## A0A087X0W7 (Acyl-coenzyme A thioesterase 2, mitochondrial), Homo sapiens

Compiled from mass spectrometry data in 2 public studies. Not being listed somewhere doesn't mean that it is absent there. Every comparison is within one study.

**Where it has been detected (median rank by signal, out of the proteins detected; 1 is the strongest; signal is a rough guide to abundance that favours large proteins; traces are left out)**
- A549-ACE2 cells (Homo sapiens with Severe acute respiratory syndrome coronavirus 2): rank 1600 of 6300 (1 study)
- A549-ACE2 cells: rank 1600 of 6300 (1 study)
- osteoblasts: rank 2500 of 7100 (1 study)
- bone marrow mesenchymal stem cells: rank 4500 of 7100 (1 study)
- osteosarcoma cells: rank 4700 of 7100 (1 study)
- giant cell tumor of bone cells: rank 4700 of 7000 (1 study)